Title: Naxd (ATP-dependent (S)-NAD(P)H-hydrate dehydratase) in Mus musculus (entries 1 to 193 of 386)

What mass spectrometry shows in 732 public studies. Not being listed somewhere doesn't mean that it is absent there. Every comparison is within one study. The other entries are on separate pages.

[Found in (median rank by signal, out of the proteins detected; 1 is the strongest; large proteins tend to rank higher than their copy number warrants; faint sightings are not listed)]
- sperm; no. 440 of 4200 (3 studies, 440 to 460)
- alveolar type 2 cells; no. 430 of 3700 (1 study)
- pancreas; no. 630 of 7000 (3 studies, 470 to 650)
- type II pneumocytes; no. 310 of 1600 (1 study)
- cardiomyocytes; no. 590 of 3900 (2 studies, 560 to 630)
- mini-oocytes; no. 760 of 6000 (1 study)
- Paneth cells (Mus musculus with Salmonella enterica); no. 670 of 4600 (1 study)
- right ventricle; no. 750 of 4800 (4 studies, 720 to 1100)
- submandibular gland; no. 680 of 3900 (1 study)
- astrocytes; no. 910 of 6800 (2 studies, 730 to 1100)
- left ventricle; no. 770 of 4700 (6 studies, 700 to 1400)
- Paneth cells; no. 780 of 4600 (1 study)
- sublingual gland; no. 730 of 3900 (1 study)
- embryonic cerebral cortex; no. 930 of 6200 (2 studies, 860 to 990)
- prostate; no. 660 of 3100 (2 studies, 620 to 700)
- thoracic aorta; no. 1100 of 7900 (1 study)
- brain endothelial cells; no. 820 of 4300 (5 studies, 730 to 1300)
- brown adipose tissue; no. 850 of 4600 (9 studies, middle half 720 to 980)
- aortic arch; no. 530 of 1700 (1 study)
- gastric epithelial cells; no. 850 of 4400 (1 study)
- muscle-tendon junction; no. 760 of 3400 (1 study)
- left atrium; no. 950 of 5300 (2 studies, 900 to 990)
- lacrimal gland; no. 500 of 1500 (1 study)
- forebrain; no. 900 of 4700 (2 studies, 880 to 920)
- skeletal muscle fibers; no. 570 of 1800 (1 study)
- pancreatic islets; no. 1000 of 5900 (5 studies, 650 to 1600)
- right atrium; no. 990 of 5500 (2 studies, 900 to 1100)
- heart infarct border zone; no. 730 of 2900 (1 study)
- large intestine; no. 1200 of 7300 (1 study)
- kidney; no. 920 of 4600 (27 studies, middle half 720 to 1200)
- lung; no. 970 of 5000 (21 studies, middle half 680 to 1300)
- kidney tubules; no. 1100 of 6100 (2 studies, 940 to 1200)
- kidney glomerulus; no. 1300 of 8800 (1 study)
- tendon; no. 860 of 3600 (1 study)
- olfactory bulb; no. 810 of 3200 (2 studies, 720 to 900)
- cultured microglia; no. 1200 of 7000 (1 study)
- gonadal white adipocytes; no. 1300 of 7600 (1 study)
- cortical neurons (Mus musculus with West Nile virus); no. 1000 of 4800 (1 study)
- reprogrammed hepatocytes; no. 900 of 3800 (1 study)
- corpus callosum; no. 1000 of 5100 (2 studies, 910 to 1200)
- hippocampal neurons; no. 1300 of 7300 (2 studies, 1200 to 1300)
- cerebral cortex; no. 1000 of 4800 (14 studies, middle half 860 to 1400)
- blood myeloid cells; no. 1100 of 6000 (1 study)
- soleus muscle; no. 990 of 4500 (6 studies, 800 to 1300)
- heart; no. 860 of 3400 (36 studies, middle half 720 to 1000)
- striatum; no. 1000 of 4700 (9 studies, middle half 900 to 1400)
- adipose tissue; no. 1200 of 6500 (1 study)
- nucleus pulposus; no. 980 of 4300 (1 study)
- hepatocytes; no. 950 of 3900 (5 studies, 550 to 1900)
- thalamus; no. 1100 of 5200 (2 studies, 720 to 1500)
- hepatoma cells; no. 1400 of 8600 (1 study)
- mesangial cells; no. 910 of 3500 (1 study)
- rectus femoris muscle; no. 800 of 2700 (1 study)
- neural retina; no. 1200 of 6200 (2 studies, 1200 to 1300)
- podocytes; no. 1200 of 5500 (2 studies, 760 to 1500)
- dorsal root ganglion; no. 1400 of 7900 (3 studies, 1400 to 1700)
- neuroblastoma tumor; no. 1400 of 8200 (2 studies, 1300 to 1500)
- peritoneal macrophages; no. 1300 of 6800 (1 study)
- trachea; no. 560 of 1300 (1 study)
- lens fiber cells; no. 760 of 2300 (1 study)
- full-grown oocytes; no. 900 of 3200 (2 studies, 700 to 1100)
- heart left ventricle; no. 800 of 2500 (6 studies, 650 to 1900)
- hippocampus; no. 1100 of 4200 (41 studies, middle half 850 to 1300)
- liver endothelial cells; no. 1100 of 4100 (1 study)
- glomerular endothelial cells; no. 1000 of 4000 (1 study)
- cortex; no. 1100 of 4200 (3 studies, 680 to 1200)
- muscle; no. 980 of 3500 (2 studies, 820 to 1200)
- brain; no. 1200 of 5100 (41 studies, middle half 990 to 1500)
- liver; no. 1200 of 4800 (89 studies, middle half 1000 to 1400)
- GT1-7 cells; no. 1000 of 3700 (1 study)
- hypothalamus; no. 1100 of 3900 (9 studies, middle half 1000 to 1100)
- gonadal adipose tissue; no. 1400 of 6400 (1 study)
- prefrontal cortex; no. 1300 of 5600 (4 studies, 910 to 2200)
- paw skin; no. 1400 of 6900 (2 studies, 1200 to 1700)
- NCU10K cells; no. 1000 of 3600 (1 study)
- forebrain excitatory neurons; no. 1200 of 4700 (1 study)
- glomeruli; no. 1700 of 9700 (1 study)
- caudate putamen; no. 680 of 1500 (1 study)
- blood plasma; no. 550 of 950 (2 studies, 180 to 910)
- microglia; no. 1400 of 6100 (8 studies, middle half 1200 to 1700)
- iKras PDAC cells; no. 1300 of 5100 (1 study)
- stomach; no. 1600 of 7700 (3 studies, 1000 to 1900)
- pancreatic cancer organoids; no. 1300 of 5100 (1 study)
- kidney cortex; no. 740 of 1700 (1 study)
- Purkinje cells; no. 950 of 2600 (1 study)
- pulmonary artery smooth muscle cells; no. 870 of 2200 (1 study)
- liver-recruited macrophages; no. 1300 of 4600 (1 study)
- cultured hippocampal neurons; no. 1200 of 4400 (1 study)
- mixed forebrain culture; no. 1100 of 3300 (1 study)
- jejunum; no. 1500 of 6700 (2 studies, 1500 to 1600)
- cortical cultures; no. 1200 of 4200 (1 study)
- cortical thymic epithelial cells; no. 1000 of 2900 (1 study)
- nucleus accumbens; no. 780 of 1700 (4 studies, 590 to 940)
- primary neurons; no. 1900 of 9200 (1 study)
- ventral mesencephalon; no. 740 of 1500 (1 study)
- 1-cell embryo; no. 970 of 2500 (1 study)
- medial forebrain bundle; no. 750 of 1500 (1 study)
- lineage-negative bone marrow cells; no. 1200 of 4000 (1 study)
- middle cerebral artery; no. 640 of 1100 (1 study)
- subcutaneous adipose tissue; no. 1600 of 6200 (2 studies, 1100 to 2000)
- LM3 cells; no. 1500 of 5800 (1 study)
- cortical cultures (Mus musculus with Human alphaherpesvirus 1); no. 1300 of 4100 (1 study)
- cecum; no. 1300 of 4200 (1 study)
- epididymal white adipose tissue; no. 1400 of 4800 (5 studies, 810 to 1700)
- pericytes; no. 1400 of 5000 (1 study)
- ovary; no. 1700 of 6900 (2 studies, 1500 to 1800)
- sciatic nerve; no. 1600 of 6400 (5 studies, 1200 to 1900)
- aorta; no. 1300 of 4000 (4 studies, 870 to 1600)
- midbrain; no. 1400 of 5100 (1 study)
- dentate gyrus; no. 1200 of 3800 (2 studies, 1100 to 1400)
- brainstem; no. 1400 of 5000 (2 studies, 1100 to 1800)
- colon epithelium (Mus musculus with Citrobacter rodentium); no. 1600 of 6300 (1 study)
- skin; no. 1500 of 5400 (2 studies, 1100 to 1900)
- frontal cortex; no. 1300 of 4200 (1 study)
- preMegE bone marrow progenitors; no. 1300 of 4200 (1 study)
- skeletal muscle; no. 1200 of 3500 (14 studies, middle half 1100 to 1400)
- C2C12 myotubes; no. 1300 of 3700 (4 studies, 510 to 1600)
- retina; no. 1300 of 3800 (14 studies, middle half 1100 to 1500)
- visceral adipose tissue; no. 1700 of 6300 (2 studies, 1400 to 1900)
- AML cells; no. 1600 of 5600 (1 study)
- retinal progenitor cells; no. 1500 of 4700 (1 study)
- cancer-associated fibroblasts; no. 1600 of 5500 (1 study)
- cortico-hippocampal neurons; no. 1300 of 3800 (1 study)
- testis; no. 1600 of 5500 (8 studies, middle half 1300 to 2200)
- round spermatids; no. 1700 of 6100 (2 studies, 1600 to 1700)
- cortical neurons; no. 1600 of 5200 (8 studies, middle half 1100 to 1900)
- mammary xenograft tumor (Homo sapiens with Mus musculus); no. 2000 of 8100 (1 study)
- MutuDC cells; no. 1700 of 6400 (1 study)
- granulosa cells; no. 1200 of 3200 (1 study)
- subcutaneous white adipose tissue; no. 1700 of 6100 (3 studies, 1400 to 1800)
- lung tumor; no. 1500 of 5000 (2 studies, 1300 to 1800)
- hematopoietic progenitor cells; no. 1800 of 6600 (1 study)
- neural stem cells; no. 1300 of 3700 (4 studies, 980 to 2200)
- cerebellum; no. 1300 of 3500 (10 studies, middle half 950 to 1300)
- lens; no. 1200 of 3100 (2 studies, 910 to 1500)
- distal colon; no. 1700 of 6000 (1 study)
- bEnd.3 cells; no. 1600 of 5300 (2 studies, 1300 to 2000)
- primary hepatocytes; no. 1600 of 4900 (2 studies, 1500 to 1600)
- preCFU-E bone marrow progenitors; no. 1500 of 4400 (1 study)
- motor cortex; no. 1000 of 2100 (1 study)
- glomerulus; no. 1600 of 5100 (4 studies, 1500 to 1700)
- splenic red pulp macrophages; no. 1800 of 6400 (1 study)
- quadriceps muscle; no. 1300 of 3100 (3 studies, 690 to 1300)
- spinal cord stem cell cultures; no. 1600 of 4900 (1 study)
- pancreatic cancer cells; no. 1900 of 7100 (1 study)
- reticulocytes; no. 1000 of 2000 (1 study)
- 2-cell embryo; no. 990 of 1800 (2 studies, 980 to 1000)
- spinal cord; no. 1300 of 3300 (5 studies, 980 to 1500)
- proximal colon; no. 1800 of 5900 (1 study)
- aortic root; no. 1100 of 2400 (1 study)
- gastrocnemius muscle; no. 1300 of 3100 (6 studies, 530 to 1500)
- small cell lung cancer cells; no. 1800 of 5700 (1 study)
- oocytes and preimplantation embryos; no. 1200 of 2600 (1 study)
- triceps brachii muscle; no. 1000 of 2000 (1 study)
- colon epithelial cells; no. 1600 of 4700 (5 studies, 920 to 1800)
- colon; no. 1400 of 3300 (12 studies, middle half 1300 to 1600)
- EpH4 cells; no. 1000 of 1800 (1 study)
- dorsal root ganglion macrophages; no. 1000 of 1900 (1 study)
- suprachiasmatic nucleus; no. 930 of 1500 (1 study)
- diaphragm; no. 1900 of 6100 (1 study)
- lung fibroblasts; no. 2000 of 7100 (1 study)
- thymus; no. 2200 of 7800 (3 studies, 550 to 2200)
- ventral tegmental area; no. 1400 of 3200 (1 study)
- intestinal epithelial cells; no. 2100 of 7300 (1 study)
- lung neutrophils; no. 1500 of 4000 (2 studies, 1200 to 1900)
- blood progenitor cells; no. 2200 of 8300 (1 study)
- fetal liver HSPCs; no. 1500 of 3800 (1 study)
- back skin; no. 1500 of 3600 (1 study)
- hippocampal CA pyramidal cell layer; no. 1500 of 3800 (1 study)
- superior mesenteric artery; no. 1200 of 2400 (1 study)
- bone marrow-derived macrophages; no. 1900 of 6100 (9 studies, middle half 1800 to 2200)
- MII oocytes; no. 1800 of 5200 (3 studies, 990 to 2300)
- forepaw; no. 1500 of 3500 (1 study)
- BV-2 cells; no. 1800 of 5300 (2 studies, 1600 to 2000)
- circle of Willis; no. 1600 of 4000 (1 study)
- cochlea; no. 890 of 1300 (1 study)
- oocytes; no. 1500 of 3600 (2 studies, 1300 to 1700)
- 4-cell embryo; no. 1500 of 3600 (2 studies, 920 to 2100)
- cytotoxic T cells; no. 2000 of 6600 (5 studies, 1800 to 3000)
- 8-cell embryo; no. 1600 of 3900 (2 studies, 970 to 2200)
- intestinal organoids; no. 1800 of 5300 (2 studies, 1700 to 2000)
- colon enterocytes; no. 980 of 1500 (1 study)
- dentate gyrus granule cell layer; no. 1600 of 3700 (1 study)
- inhibitory forebrain neurons; no. 1600 of 3800 (1 study)
- mammary tumor cells; no. 1400 of 2800 (2 studies, 870 to 1800)
- spleen T cells; no. 1500 of 3300 (1 study)
- renal proximal tubule cells; no. 1200 of 2000 (1 study)
- cerebrospinal fluid; no. 1300 of 2400 (2 studies, 1200 to 1300)
- mIMCD-3 cells; no. 1900 of 5100 (2 studies, 1700 to 2000)
- macrophages; no. 1900 of 5500 (2 studies, 1700 to 2200)
- blastocyst; no. 1800 of 4400 (3 studies, 1700 to 3600)
- saliva; no. 1400 of 2700 (1 study)
- colon absorptive progenitor cells; no. 1100 of 1600 (1 study)